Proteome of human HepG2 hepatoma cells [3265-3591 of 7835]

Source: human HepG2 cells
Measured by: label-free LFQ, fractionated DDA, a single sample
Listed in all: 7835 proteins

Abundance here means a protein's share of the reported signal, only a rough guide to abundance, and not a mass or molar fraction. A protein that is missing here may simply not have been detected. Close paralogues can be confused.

Leucine zipper protein 1 (LUZP1): 29 ppm; D-dopachrome tautomerase 3 (DDT3): 29 ppm; DNA methyltransferase 1-associated protein 1 (DMAP1): 29 ppm; E3 ubiquitin-protein ligase RING2 (RNF2): 29 ppm; Transmembrane protein 230 (TMEM230): 29 ppm; Striatin-4 (STRN4): 28 ppm; Tapasin (TAPBP): 28 ppm; Laminin subunit beta-2 (LAMB2): 28 ppm; Protein PALS2 (PALS2): 28 ppm; Pseudouridylate synthase RPUSD2 (RPUSD2): 28 ppm; Protein FRG1 (FRG1): 28 ppm; Sodium-coupled neutral amino acid symporter 1 (SLC38A1): 28 ppm; Choline transporter-like protein 1 (SLC44A1): 28 ppm; Ankyrin repeat and LEM domain-containing protein 2 (ANKLE2): 28 ppm.
Ethylmalonyl-CoA decarboxylase (ECHDC1): 28 ppm; Myosin phosphatase Rho interacting protein (MPRIP): 28 ppm; RNA-binding protein 6 (RBM6): 28 ppm; LTB4DH: 28 ppm; Histone deacetylase complex subunit SAP130 (SAP130): 28 ppm; ADP-ribosylation factor-like protein 2-binding protein (ARL2BP): 28 ppm; Mediator of RNA polymerase II transcription subunit 12 (MED12): 28 ppm; Probable ATP-dependent RNA helicase DDX49 (DDX49): 28 ppm; Importin-8 (IPO8): 28 ppm; Golgi-resident adenosine 3',5'-bisphosphate 3'-phosphatase (BPNT2): 28 ppm; RanBP-type and C3HC4-type zinc finger-containing protein 1 (RBCK1): 28 ppm; Solute carrier family 12 member 4 (SLC12A4): 28 ppm; MICOS complex subunit MIC25 (CHCHD6): 28 ppm; Syndecan-1 (SDC1): 28 ppm.
Sorbin and SH3 domain-containing protein 1 (SORBS1): 28 ppm; Mitochondrial fission factor (MFF): 28 ppm; Coiled-coil domain-containing protein 9 (CCDC9): 28 ppm; E1A-binding protein p400 (EP400): 28 ppm; Ubiquitin conjugation factor E4 B (UBE4B): 28 ppm; SEC14-like protein 1 (SEC14L1): 28 ppm; CCR4-NOT transcription complex subunit 3 (CNOT3): 28 ppm; Eukaryotic translation initiation factor 4E type 2 (EIF4E2): 28 ppm; E3 ubiquitin-protein ligase RBX1 (RBX1): 28 ppm; Toll-interacting protein (TOLLIP): 28 ppm; Protein MEMO1 (MEMO1): 28 ppm; Ceramide transfer protein (CERT1): 28 ppm; Transforming growth factor beta receptor type 3 (TGFBR3): 28 ppm; Cell cycle control protein 50A (TMEM30A): 28 ppm.
Origin recognition complex subunit 3 (ORC3): 28 ppm; Fermitin family homolog 1 (FERMT1): 28 ppm; Cyclin-dependent kinase 2 (CDK2): 28 ppm; NEDD8 ultimate buster 1 (NUB1): 28 ppm; Peptidyl-prolyl cis-trans isomerase FKBP11 (FKBP11): 28 ppm; Trafficking protein particle complex subunit 4 (TRAPPC4): 28 ppm; Ubiquitin-associated protein 2 (UBAP2): 27 ppm; CCR4-NOT transcription complex subunit 2 (CNOT2): 27 ppm; Engulfment and cell motility protein 2 (ELMO2): 27 ppm; Integrator complex subunit 4 (INTS4): 27 ppm; Ubiquitin-like protein 5 (UBL5): 27 ppm; Cell surface glycoprotein MUC18 (MCAM): 27 ppm; AP-1 complex subunit sigma-1A (AP1S1): 27 ppm; Protein FAM91A1 (FAM91A1): 27 ppm.
Protein ZNRD2 (ZNRD2): 27 ppm; Activating signal cointegrator 1 (TRIP4): 27 ppm; Dephospho-CoA kinase domain-containing protein (DCAKD): 27 ppm; Esterase OVCA2 (OVCA2): 27 ppm; Leucine carboxyl methyltransferase 1 (LCMT1): 27 ppm; Supervillin (SVIL): 27 ppm; ADP-ribosylation factor-like protein 6-interacting protein 4 (ARL6IP4): 27 ppm; DNA/RNA-binding protein KIN17 (KIN): 27 ppm; Protein virilizer homolog (VIRMA): 27 ppm; Eukaryotic elongation factor 2 kinase (EEF2K): 27 ppm; Unconventional myosin-IXb (MYO9B): 27 ppm; Ubiquitin-protein ligase E3C (UBE3C): 27 ppm; Cohesin subunit SA-1 (STAG1): 27 ppm; Chromobox protein homolog 8 (CBX8): 27 ppm.
Probable E3 ubiquitin-protein ligase HERC4 (HERC4): 27 ppm; Adhesion G-protein coupled receptor G6 (ADGRG6): 27 ppm; Glycine cleavage system H protein, mitochondrial (GCSH): 27 ppm; Na(+)/H(+) exchange regulatory cofactor NHE-RF2 (NHERF2): 27 ppm; Charged multivesicular body protein 1a (CHMP1A): 27 ppm; RING-type E3 ubiquitin-protein ligase PPIL2 (PPIL2): 27 ppm; RNA-binding protein FXR2 (FXR2): 27 ppm; Pigment epithelium-derived factor (SERPINF1): 27 ppm; Exocyst complex component 3 (EXOC3): 27 ppm; Dehydrogenase/reductase SDR family member 11 (DHRS11): 27 ppm; MICAL-like protein 1 (MICALL1): 27 ppm; Ketohexokinase (A0A140VJM6): 27 ppm; RNA demethylase ALKBH5 (ALKBH5): 27 ppm; Protein PRRC1 (PRRC1): 27 ppm.
Glucose-induced degradation protein 8 homolog (GID8): 27 ppm; Origin recognition complex subunit 2 (ORC2): 27 ppm; Small ribosomal subunit protein eS4, Y isoform 1 (RPS4Y1): 27 ppm; DNA polymerase epsilon subunit 3 (POLE3): 27 ppm; Glycogen synthase kinase-3 beta (GSK3B): 27 ppm; NADH-ubiquinone oxidoreductase chain 2 (MT-ND2): 27 ppm; Transgelin-2 (TAGLN2): 27 ppm; Receptor expression-enhancing protein 6 (REEP6): 27 ppm; Vacuolar fusion protein CCZ1 homolog (CCZ1/CCZ1B): 27 ppm; RING finger protein 214 (RNF214): 27 ppm; Autophagy-related protein 16-1 (ATG16L1): 27 ppm; HEAT repeat-containing protein 5A (HEATR5A): 26 ppm; ATP synthase F(0) complex subunit 8 (MT-ATP8): 26 ppm; Striatin-interacting protein 1 (STRIP1): 26 ppm.
Conserved oligomeric Golgi complex subunit 6 (COG6): 26 ppm; DNA-directed RNA polymerase III subunit RPC2 (POLR3B): 26 ppm; Non-homologous end-joining factor 1 (NHEJ1): 26 ppm; General transcription and DNA repair factor IIH helicase/translocase subunit XPB (ERCC3): 26 ppm; Protein deacetylase HDAC6 (HDAC6): 26 ppm; Transcription initiation factor TFIID subunit 6 (TAF6): 26 ppm; Hsp70-binding protein 1 (HSPBP1): 26 ppm; Zinc finger MYM-type protein 3 (ZMYM3): 26 ppm; Vacuolar protein sorting-associated protein 51 homolog (VPS51): 26 ppm; V-type proton ATPase subunit D (ATP6V1D): 26 ppm; Mitochondrial pyruvate carrier 2 (MPC2): 26 ppm; Glutathione S-transferase 3, mitochondrial (MGST3): 26 ppm; Exocyst complex component 8 (EXOC8): 26 ppm; Bifunctional epoxide hydrolase 2 (EPHX2): 26 ppm.
Integrator complex subunit 7 (INTS7): 26 ppm; DNA-directed RNA polymerase II subunit RPB7 (POLR2G): 26 ppm; BH3-interacting domain death agonist (B3KT21): 26 ppm; Pre-mRNA-splicing factor CWC22 homolog (CWC22): 26 ppm; GPI-anchor transamidase (PIGK): 26 ppm; Serine/threonine-protein phosphatase 2A 65 kDa regulatory subunit A beta isoform (PPP2R1B): 26 ppm; Cytochrome P450 2W1 (CYP2W1): 26 ppm; Nuclear envelope pore membrane protein POM 121C (POM121C): 26 ppm; Polycomb protein EED (EED): 26 ppm; Large ribosomal subunit protein bL28m (MRPL28): 26 ppm; 5'-AMP-activated protein kinase subunit gamma-1 (PRKAG1): 26 ppm; Proteasome subunit beta type-8 (PSMB8): 26 ppm; ATP synthase subunit a (ATP6): 26 ppm; ATP-dependent RNA helicase DDX55 (DDX55): 26 ppm.
High mobility group nucleosome-binding domain-containing protein 4 (HMGN4): 26 ppm; Phosphomevalonate kinase (PMVK): 26 ppm; Transcription initiation factor TFIID subunit 7 (TAF7): 26 ppm; Bromodomain-containing protein 2 (BRD2): 26 ppm; Sorting nexin-4 (SNX4): 26 ppm; BRISC complex subunit Abraxas 2 (ABRAXAS2): 26 ppm; Trafficking protein particle complex subunit 8 (TRAPPC8): 26 ppm; Required for meiotic nuclear division protein 1 homolog (RMND1): 26 ppm; Solute carrier family 38 member 10 (SLC38A10): 26 ppm; Nesprin-1 (SYNE1): 26 ppm; Lysophospholipase-like protein 1 (LYPLAL1): 26 ppm; Alpha-ketoglutarate dehydrogenase component 4 (KGD4): 26 ppm; Protein jagunal homolog 1 (JAGN1): 26 ppm; Lipid scramblase CLPTM1L (CLPTM1L): 26 ppm.
Actin-related protein 10 (ACTR10): 26 ppm; Ubiquilin-2 (UBQLN2): 26 ppm; GTPase HRas (HRAS): 26 ppm; Protocadherin-17 (PCDH17): 26 ppm; RNA-binding protein PNO1 (PNO1): 26 ppm; Desmocollin-2 (DSC2): 26 ppm; Stromal membrane-associated protein 2 (SMAP2): 26 ppm; Calcium/calmodulin-dependent protein kinase type 1 (CAMK1): 26 ppm; Deoxyribonuclease TATDN1 (TATDN1): 26 ppm; Ribonuclease P protein subunit p40 (RPP40): 26 ppm; Chitinase domain-containing protein 1 (CHID1): 26 ppm; Glutathione S-transferase Mu 2 (GSTM2): 26 ppm; Adrenodoxin, mitochondrial (FDX1): 26 ppm; Dual specificity mitogen-activated protein kinase kinase 6 (MAP2K6): 26 ppm.
Elongin-A (ELOA): 26 ppm; Guanosine-3',5'-bis(diphosphate) 3'-pyrophosphohydrolase MESH1 (HDDC3): 26 ppm; Large ribosomal subunit protein uL22m (MRPL22): 26 ppm; A-kinase anchor protein 13 (AKAP13): 26 ppm; Large ribosomal subunit protein bL34m (MRPL34): 26 ppm; Tryptophan--tRNA ligase, mitochondrial (WARS2): 26 ppm; PAX3- and PAX7-binding protein 1 (PAXBP1): 26 ppm; H(+)/Cl(-) exchange transporter 7 (CLCN7): 26 ppm; Rho guanine nucleotide exchange factor 40 (ARHGEF40): 26 ppm; SH3 domain-binding protein 4 (SH3BP4): 26 ppm; Glutaryl-CoA dehydrogenase, mitochondrial (GCDH): 26 ppm; Histone acetyltransferase KAT7 (KAT7): 25 ppm; Neuronal-specific septin-3 (SEPTIN3): 25 ppm; Mucosa-associated lymphoid tissue lymphoma translocation protein 1 (MALT1): 25 ppm.
AP2-associated protein kinase 1 (AAK1): 25 ppm; Vacuolar protein sorting-associated protein 52 homolog (VPS52): 25 ppm; Golgi SNAP receptor complex member 1 (GOSR1): 25 ppm; SWI/SNF-related matrix-associated actin-dependent regulator of chromatin subfamily D member 1 (SMARCD1): 25 ppm; Multiple inositol polyphosphate phosphatase 1 (MINPP1): 25 ppm; Metastasis-associated protein MTA1 (MTA1): 25 ppm; Focadhesin (FOCAD): 25 ppm; Kinesin-like protein KIF1B (KIF1B): 25 ppm; TGF-beta-activated kinase 1 and MAP3K7-binding protein 1 (TAB1): 25 ppm; Serine/arginine-rich splicing factor 4 (SRSF4): 25 ppm; Polypeptide N-acetylgalactosaminyltransferase 1 (GALNT1): 25 ppm; Dynein axonemal assembly factor 10 (DNAAF10): 25 ppm; Interleukin-17 receptor A (IL17RA): 25 ppm; Exportin-4 (XPO4): 25 ppm.
Grancalcin (GCA): 25 ppm; Histone lysine demethylase PHF8 (PHF8): 25 ppm; Zinc finger protein 512B (ZNF512B): 25 ppm; Pseudouridine-5'-phosphatase (PUDP): 25 ppm; Chromatin target of PRMT1 protein (CHTOP): 25 ppm; EWSR1/NFATC2 fusion protein (C3UMV2): 25 ppm; Lipid droplet-associated hydrolase (LDAH): 25 ppm; Kynurenine formamidase (AFMID): 25 ppm; N(4)-(beta-N-acetylglucosaminyl)-L-asparaginase (AGA): 25 ppm; Msx2-interacting protein (SPEN): 25 ppm; Serine/threonine-protein phosphatase 6 catalytic subunit (PPP6C): 25 ppm; 3'-5' RNA helicase YTHDC2 (YTHDC2): 25 ppm; Protein phosphatase 1 regulatory subunit 14 (LIMK2): 25 ppm; Protein YIPF6 (YIPF6): 25 ppm.
Phosphatidylinositol 5-phosphate 4-kinase type-2 beta (PIP4K2B): 25 ppm; DNA polymerase subunit gamma-1 (POLG): 25 ppm; GPI-anchor transamidase component GPAA1 (GPAA1): 25 ppm; DnaJ homolog subfamily C member 5 (DNAJC5): 25 ppm; LLGL scribble cell polarity complex component 2 (LLGL2): 25 ppm; (3R)-3-hydroxyacyl-CoA dehydrogenase (HSD17B8): 25 ppm; Beta-mannosidase (MANBA): 25 ppm; Transcription initiation factor IIE subunit beta (GTF2E2): 25 ppm; Pre-mRNA-splicing factor ISY1 homolog (ISY1): 25 ppm; Sorting nexin-27 (SNX27): 25 ppm; Iron-sulfur cluster assembly 2 homolog, mitochondrial (ISCA2): 25 ppm; Protein bicaudal D homolog 2 (BICD2): 25 ppm; Coiled-coil domain-containing protein 93 (CCDC93): 25 ppm; Leucine-rich repeat flightless-interacting protein 2 (LRRFIP2): 25 ppm.
DNA polymerase delta catalytic subunit (POLD1): 25 ppm; Exocyst complex component 2 (EXOC2): 25 ppm; Sickle tail protein homolog (KIAA1217): 25 ppm; Cell adhesion molecule 4 (CADM4): 25 ppm; Nucleolar MIF4G domain-containing protein 1 (NOM1): 25 ppm; Pleckstrin homology domain-containing family A member 5 (PLEKHA5): 25 ppm; Protein kinase C (PRKCI): 25 ppm; Vesicle-associated membrane protein 5 (VAMP5): 25 ppm; Protein O-glucosyltransferase 1 (POGLUT1): 24 ppm; GAPDH (K4EN11): 24 ppm; Histone acetyltransferase KAT8 (KAT8): 24 ppm; Semaphorin-3A (SEMA3A): 24 ppm; 5'(3')-deoxyribonucleotidase, cytosolic type (NT5C): 24 ppm; DNA mismatch repair protein Msh3 (MSH3): 24 ppm.
Electron transfer flavoprotein-ubiquinone oxidoreductase, mitochondrial (ETFDH): 24 ppm; Oxidation resistance protein 1 (OXR1): 24 ppm; Reticulon-1 (RTN1): 24 ppm; Glomulin (GLMN): 24 ppm; CCR4-NOT transcription complex subunit 9 (CNOT9): 24 ppm; Ras-related protein Rab-4A (RAB4A): 24 ppm; Antigen peptide transporter 2 (TAP2): 24 ppm; Vacuolar protein sorting-associated protein 26B (VPS26B): 24 ppm; Transcriptional repressor p66-beta (GATAD2B): 24 ppm; Kinesin-like protein KIFC3 (KIFC3): 24 ppm; ADP-ribosylation factor-binding protein GGA3 (GGA3): 24 ppm; tRNA (guanine(37)-N(1))-methyltransferase (TRMT5): 24 ppm; ATP synthase mitochondrial F1 complex assembly factor 1 (ATPAF1): 24 ppm; KIF-binding protein (KIFBP): 24 ppm.
D-glutamate cyclase, mitochondrial (DGLUCY): 24 ppm; CLIP-associating protein 1 (CLASP2): 24 ppm; Deoxycytidylate deaminase (DCTD): 24 ppm; Zinc finger protein 787 (ZNF787): 24 ppm; Dermcidin (DCD): 24 ppm; Serine/threonine-protein phosphatase PP1-gamma catalytic subunit (PPP1CC): 24 ppm; Ephrin type-B receptor 4 (EPHB4): 24 ppm; Beta-glucuronidase (GUSB): 24 ppm; ATP-dependent 6-phosphofructokinase, platelet type (PFKP): 24 ppm; Vesicle transport protein SEC20 (BNIP1): 24 ppm; Uracil-DNA glycosylase (UNG): 24 ppm; N-alpha-acetyltransferase 20 (NAA20): 24 ppm; Transcriptional regulator QRICH1 (QRICH1): 24 ppm; Syntaxin-8 (STX8): 24 ppm.
Cyclin-dependent kinase 9 (CDK9): 24 ppm; Cytochrome c oxidase copper chaperone (COX17): 24 ppm; Partitioning defective 6 homolog beta (PARD6B): 24 ppm; FLYWCH family member 2 (FLYWCH2): 24 ppm; Protein PAT1 homolog 1 (PATL1): 24 ppm; Splicing factor C9orf78 (C9orf78): 24 ppm; Probable arginine--tRNA ligase, mitochondrial (RARS2): 24 ppm; Dr1-associated corepressor (DRAP1): 24 ppm; RWD domain-containing protein 1 (RWDD1): 24 ppm; Large ribosomal subunit protein bL33m (MRPL33): 24 ppm; Spliceosome-associated protein CWC27 homolog (CWC27): 24 ppm; Translation factor GUF1, mitochondrial (GUF1): 24 ppm; Vitamin K epoxide reductase complex subunit 1 (VKORC1): 24 ppm; E3 ubiquitin-protein ligase TRIM56 (TRIM56): 24 ppm.
mRNA (2'-O-methyladenosine-N(6)-)-methyltransferase (PCIF1): 24 ppm; DNA-directed RNA polymerase III subunit RPC4 (POLR3D): 23 ppm; DNA-directed RNA polymerase I subunit RPA43 (POLR1F): 23 ppm; Rab GTPase-binding effector protein 2 (RABEP2): 23 ppm; N-acetylgalactosamine-6-sulfatase (GALNS): 23 ppm; RNA binding protein fox-1 homolog 2 (RBFOX2/RBFOX1): 23 ppm; THO complex subunit 7 (THOC7): 23 ppm; cDNA FLJ38665 fis, clone HLUNG2003378, highly similar to Rho guanine nucleotide exchange factor 16 (B3KTS4): 23 ppm; BRO1 domain-containing protein BROX (BROX): 23 ppm; AP-1 complex subunit gamma-like 2 (AP1G2): 23 ppm; Cysteine protease ATG4B (ATG4B): 23 ppm; Ubiquitin thioesterase otulin (OTULIN): 23 ppm; ADP-ribose glycohydrolase OARD1 (OARD1): 23 ppm; Endophilin-B2 (SH3GLB2): 23 ppm.
Cell division cycle protein 23 homolog (CDC23): 23 ppm; TATA element modulatory factor (TMF1): 23 ppm; Protein phosphatase 1B (PPM1B): 23 ppm; Spindlin-1 (SPIN1): 23 ppm; Huntingtin-interacting protein K (HYPK): 23 ppm; Epimerase family protein SDR39U1 (SDR39U1): 23 ppm; Ribosome biogenesis protein SLX9 homolog (SLX9): 23 ppm; Maleylacetoacetate isomerase (GSTZ1): 23 ppm; Syntaxin-18 (STX18): 23 ppm; Biogenesis of lysosome-related organelles complex 1 subunit 2 (BLOC1S2): 23 ppm; Carbonyl reductase [NADPH] 3 (CBR3): 23 ppm; Diphosphoinositol polyphosphate phosphohydrolase 3-beta (NUDT11): 23 ppm; Calcineurin B homologous protein 3 (TESC): 23 ppm; Protein Dr1 (DR1): 23 ppm.
Steroid receptor RNA activator 1 (SRA1): 23 ppm; Ragulator complex protein LAMTOR5 (LAMTOR5): 23 ppm; Integrator complex subunit 6 (INTS6): 23 ppm; TBC1 domain family member 10B (TBC1D10B): 23 ppm; Actin-histidine N-methyltransferase (SETD3): 23 ppm; Proteasome assembly chaperone 2 (PSMG2): 23 ppm; Complex III assembly factor LYRM7 (LYRM7): 23 ppm; ER membrane protein complex subunit 5 (MMGT1): 23 ppm; AP-2 complex subunit sigma (AP2S1): 23 ppm; Upstream-binding protein 1 (UBP1): 23 ppm; CGG triplet repeat-binding protein 1 (CGGBP1): 23 ppm; Serine/threonine-protein phosphatase 6 regulatory ankyrin repeat subunit B (ANKRD44): 23 ppm; Large ribosomal subunit protein bL32m (MRPL32): 23 ppm; Vacuole membrane protein 1 (VMP1): 23 ppm.
UDP-glucuronosyltransferase 2B7 (UGT2B7): 23 ppm; E3 ubiquitin-protein ligase UBR3 (UBR3): 23 ppm; Pre-mRNA cleavage complex 2 protein Pcf11 (PCF11): 23 ppm; Exosome complex component CSL4 (EXOSC1): 23 ppm; PITH domain-containing protein 1 (PITHD1): 23 ppm; Ubiquinone biosynthesis monooxygenase COQ6, mitochondrial (COQ6): 23 ppm; Ubiquitin carboxyl-terminal hydrolase (USP19): 23 ppm; Telomere length regulation protein TEL2 homolog (TELO2): 23 ppm; Sterol O-acyltransferase 1 (SOAT1): 23 ppm; Protein TASOR (TASOR): 23 ppm; Nuclear receptor corepressor 1 (NCOR1): 23 ppm; Peptidyl-prolyl cis-trans isomerase-like 3 (PPIL3): 23 ppm; EKC/KEOPS complex subunit TP53RK (TP53RK): 23 ppm; Ribosomal protein S6 kinase beta-2 (RPS6KB2): 23 ppm.
HCLS1-binding protein 3 (HS1BP3): 23 ppm; Prolyl endopeptidase-like (PREPL): 23 ppm; Large ribosomal subunit protein uL2m (MRPL2): 23 ppm; Ribonuclease H2 subunit A (RNASEH2A): 23 ppm; Vesicle-associated membrane protein 7 (VAMP7): 23 ppm.